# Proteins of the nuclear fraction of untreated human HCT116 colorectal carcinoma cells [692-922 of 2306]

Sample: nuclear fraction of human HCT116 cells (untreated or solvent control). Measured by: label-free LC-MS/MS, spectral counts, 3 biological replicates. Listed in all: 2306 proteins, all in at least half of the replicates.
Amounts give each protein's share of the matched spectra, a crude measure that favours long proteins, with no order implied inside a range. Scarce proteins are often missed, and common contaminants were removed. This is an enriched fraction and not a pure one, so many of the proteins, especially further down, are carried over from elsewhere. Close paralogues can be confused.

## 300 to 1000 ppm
ADRM1 [Q16186]; ALDH1A3 [P47895]; ANAPC7 [Q9UJX3]; ANP32B [Q92688]; ANXA3 [P12429]; AP1G1 [O43747]; AP3D1 [O14617]; APEX1 [P27695]; ARCN1 [P48444]; ARF1 [P84077]; ARID2 [Q68CP9]; ARPC2 [O15144]; ASCC3 [Q8N3C0]; ATP2A2 [P16615]; ATXN2L [Q8WWM7]; BRD2 [P25440]; BTF3 [P20290].
C1QBP [Q07021]; CACYBP [Q9HB71]; CALM1 [P62158]; CALR [P27797]; CAVIN1 [Q6NZI2]; CBX1 [P83916]; CBX8 [Q9HC52]; CCNK [O75909]; CD2BP2 [O95400]; CDC23 [Q9UJX2]; CDC27 [P30260]; CDK12 [Q9NYV4]; CDK9 [P50750]; CELF1 [Q92879]; CMAS [Q8NFW8]; CNN3 [Q15417]; CNOT1 [A5YKK6].
COPE [O14579]; COPS2 [P61201]; COPS4 [Q9BT78]; COPS6 [Q7L5N1]; CPNE3 [O75131]; CPSF7 [Q8N684]; CRYBG1 [Q9Y4K1]; CS [O75390]; CSNK2B [P67870]; CTCF [P49711]; CUL1 [Q13616]; CUL4B [Q13620]; CYC1 [P08574]; DDX19A [Q9NUU7]; DDX20 [Q9UHI6]; DDX31 [Q9H8H2]; DDX51 [Q8N8A6].
DHX33 [Q9H6R0]; DNAJB11 [Q9UBS4]; DPF2 [Q92785]; DSG2 [Q14126]; EDC4 [Q6P2E9]; EFHD2 [Q96C19]; EIF3F [O00303]; EIF3H [O15372]; EIF5 [P55010]; EIF6 [P56537]; EMD [P50402]; EPCAM [P16422]; EPHA2 [P29317]; ERCC3 [P19447]; ERP29 [P30040]; ESF1 [Q9H501]; EWSR1 [Q01844].
EXOSC2 [Q13868]; EXOSC4 [Q9NPD3]; EXOSC8 [Q96B26]; FANCD2 [Q9BXW9]; FUS [P35637]; FXR2 [P51116]; GAK [O14976]; GATAD2A [Q86YP4]; GNAI2 [P04899]; GNB1 [P62873]; GNB2 [P62879]; GNL2 [Q13823]; GPI [P06744]; GSTP1 [P09211]; H1-10 [Q92522]; H1-4 [P10412]; HACD3 [Q9P035].
HLTF [Q14527]; HNRNPH2 [P55795]; HNRNPUL2 [Q1KMD3]; HYOU1 [Q9Y4L1]; IGF2BP3 [O00425]; IMMT [Q16891]; INTS13 [Q9NVM9]; INTS14 [Q96SY0]; INTS8 [Q75QN2]; IRF2BPL [Q9H1B7]; KARS1 [Q15046]; KDM1A [O60341]; KIF22 [Q14807]; KIF23 [Q02241]; KIF2C [Q99661]; KPNA4 [O00629]; KRI1 [Q8N9T8].
LASP1 [Q14847]; LIG1 [P18858]; LIMA1 [Q9UHB6]; LLPH [Q9BRT6]; LSM4 [Q9Y4Z0]; MAGOH [P61326]; MARS1 [P56192]; MED23 [Q9ULK4]; METAP1 [P53582]; MOGS [Q13724]; MSN [P26038]; MTA1 [Q13330]; MYL6 [P60660]; MYOF [Q9NZM1]; NACA [E9PAV3]; NAP1L1 [P55209]; NASP [P49321].
NCOA5 [Q9HCD5]; NDUFS3 [O75489]; NIP7 [Q9Y221]; NME1 [P15531]; NME2 [P22392]; NMT1 [P30419]; NOL9 [Q5SY16]; NSD2 [O96028]; NSFL1C [Q9UNZ2]; NUFIP2 [Q7Z417]; NUP37 [Q8NFH4]; NUP43 [Q8NFH3]; NUP50 [Q9UKX7]; NXF1 [Q9UBU9]; PCBP1 [Q15365]; PCID2 [Q5JVF3]; PDIA5 [Q14554].
PDLIM5 [Q96HC4]; PDP1 [Q9P0J1]; PES1 [O00541]; PGAM5 [Q96HS1]; PIK3C2A [O00443]; POLR1B [Q9H9Y6]; POLR1C [O15160]; POLR1E [Q9GZS1]; POLR1G [O15446]; PPIL4 [Q8WUA2]; PPP1CB [P62140]; PPP4R3A [Q6IN85]; PRPF38B [Q5VTL8]; PRRC2C [Q9Y520]; PSMD14 [O00487]; PYCR2 [Q96C36]; RAE1 [P78406].
RANBP9 [Q96S59]; RBBP6 [Q7Z6E9]; RBM15 [Q96T37]; RBM27 [Q9P2N5]; RCL1 [Q9Y2P8]; RECQL [P46063]; RNPS1 [Q15287]; RPL15 [P61313]; RPL18A [Q02543]; RPL21 [P46778]; RPL37A [P61513]; RPL38 [P63173]; RPLP1 [P05386]; RPS15 [P62841]; RPS19 [P39019]; RPS20 [P60866]; RPS24 [P62847].
RPS6 [P62753]; RRP9 [O43818]; RTF1 [Q92541]; SAFB [Q15424]; SAP30BP [Q9UHR5]; SARNP [P82979]; SDAD1 [Q9NVU7]; SET [Q01105]; SF3B5 [Q9BWJ5]; SF3B6 [Q9Y3B4]; SLC25A11 [Q02978]; SNRPB2 [P08579]; SNRPD2 [P62316]; SNRPE [P62304]; SNX9 [Q9Y5X1]; SPATS2 [Q86XZ4]; SRPK1 [Q96SB4].
SRPRB [Q9Y5M8]; SRSF5 [Q13243]; SSBP1 [Q04837]; ST13 [P50502]; STAU1 [O95793]; STRBP [Q96SI9]; STT3A [P46977]; TAGLN2 [P37802]; TEX10 [Q9NXF1]; THOC5 [Q13769]; TIAL1 [Q01085]; TOE1 [Q96GM8]; TOMM40 [O96008]; TOR1AIP1 [Q5JTV8]; TPM3 [P06753]; TPT1 [P13693]; TUBB4B [P68371].
TUBG1 [P23258]; TUFM [P49411]; TWF1 [Q12792]; TXNL1 [O43396]; TXNL4A [P83876]; UBE2I [P63279]; UFD1 [Q92890]; UQCRFS1 [P47985]; URB2 [Q14146]; USP14 [P54578]; USP36 [Q9P275]; UTP14A [Q9BVJ6]; UTP18 [Q9Y5J1]; VAPA [Q9P0L0]; VPS35 [Q96QK1]; WBP11 [Q9Y2W2]; WDR55 [Q9H6Y2].
WDR82 [Q6UXN9]; WTAP [Q15007]; XAB2 [Q9HCS7]; XPC [Q01831]; YLPM1 [P49750]; YTHDF2 [Q9Y5A9]; ZC3H13 [Q5T200]; ZC3H18 [Q86VM9]; ZC3H4 [Q9UPT8]; ZRANB2 [O95218].